Ina Alpha-internexin, Rattus norvegicus

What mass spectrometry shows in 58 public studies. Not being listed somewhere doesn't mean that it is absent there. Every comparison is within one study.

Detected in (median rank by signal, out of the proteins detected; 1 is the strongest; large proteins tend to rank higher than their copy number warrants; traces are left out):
  cerebellar white matter | #16 of 4900 (1 study)
  nucleus accumbens | #41 of 5900 (2 studies, 33 to 49)
  cerebellum molecular layer | #54 of 5100 (1 study)
  lateral septum | #52 of 3800 (1 study)
  hippocampus | #57 of 4000 (11 studies, middle half 44 to 140)
  neocortex | #53 of 3300 (1 study)
  trigeminal ganglion | #82 of 4800 (1 study)
  visual cortex | #52 of 1900 (1 study)
  spinal dorsal horn | #49 of 1700 (1 study)
  medial prefrontal cortex | #95 of 4500 (1 study)
  brain | #98 of 3100 (8 studies, middle half 39 to 450)
  medial amygdala | #130 of 4500 (1 study)
  INS-1 cells | #140 of 5000 (1 study)
  cerebral cortex | #130 of 3900 (1 study)
  cortical neurons | #160 of 4700 (1 study)
  spinal cord | #260 of 6200 (3 studies, 55 to 500)
  INS-1E cells | #260 of 6300 (2 studies, 140 to 380)
  frontal cortex | #400 of 5800 (2 studies, 180 to 620)
  cochlea | #240 of 2000 (1 study)
  INS-1 832/13 cells | #300 of 3200 (1 study)
  neurointermediate lobe of pituitary | #630 of 7400 (2 studies, 510 to 740)
  oligodendrocyte precursor cells | #450 of 3400 (1 study)
  cultured neuronal cells | #620 of 6300 (1 study)
  PC12 cells | #700 of 2700 (2 studies, 280 to 1100)
  R28 cells | #880 of 4200 (1 study)
  cardiomyocytes | #1100 of 5500 (1 study)
  lung | #1800 of 2700 (1 study)
  heart | #3100 of 6700 (1 study)
  right atrium | #3200 of 5700 (1 study)
  left atrium | #3400 of 5600 (1 study)

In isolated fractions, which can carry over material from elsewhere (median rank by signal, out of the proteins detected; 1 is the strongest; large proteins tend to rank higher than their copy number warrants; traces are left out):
  INS-1E cells, nucleus | #26 of 9300 (1 study)
  cultured neurons, membranes | #94 of 2300 (1 study)
  frontal cortex, synaptosomes | #180 of 6700 (1 study)
  forebrain, postsynaptic density lattice | #75 of 360 (1 study)
  prefrontal cortex, synaptosomes | #180 of 1800 (1 study)
  forebrain, nucleus | #130 of 850 (1 study)
  hippocampus, synaptoneurosomes | #280 of 3800 (1 study)
  striatum, membranes | #240 of 2400 (1 study)
  PC12 cells, culture medium | #200 of 1200 (1 study)
  brain, synaptic vesicles | #450 of 3200 (1 study)

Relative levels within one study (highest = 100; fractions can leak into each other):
  brain 100, lung 2, liver 1, testis 1, down to spleen 1
  fractions of INS-1E cells: nucleus 100, whole 6, cytoplasm 1, membranes 1

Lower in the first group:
  NHE6 knockout vs wild type, in hippocampus of 8.5-month-old male rats: 1.5-fold (n=7)
  6 days of differentiation vs undifferentiated, in primary oligodendrocyte precursor cells from neonatal rat cortex, differentiated in culture: 3.7-fold (n=2)
  VAMP7 knockout vs wild type, in secreted proteins in the culture medium of rat PC12 cells: 3.4-fold (n=3)

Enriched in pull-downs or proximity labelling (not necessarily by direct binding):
  UV crosslinking vs no UV, after pacSph labelling, in streptavidin pull-downs of pacSph-labelled sphingolipid-protein complexes from Sgpl1-knockout rat Ins1E cells: 3.9-fold (n=4, technical repeats)

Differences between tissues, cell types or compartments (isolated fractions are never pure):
  synaptic vesicle fraction vs synaptosome fraction, in Rattus norvegicus brain: 3.5-fold lower (n=3)
  cytoplasm vs total lysate, in Rattus norvegicus INS-1E cells: 23-fold lower (n=3)
  membrane fraction vs total lysate, in Rattus norvegicus INS-1E cells: 45-fold lower (n=3)
  nucleus vs total lysate, in Rattus norvegicus INS-1E cells: 16-fold higher (n=3)
  kidney vs lung, in Rattus norvegicus: 4.6-fold lower (n=8, technical repeats)
  left atrium vs left ventricle, in heart tissue of rats: quantified only in left atrium (n=3)
  liver vs brain, in Rattus norvegicus: 130-fold lower (n=8, technical repeats)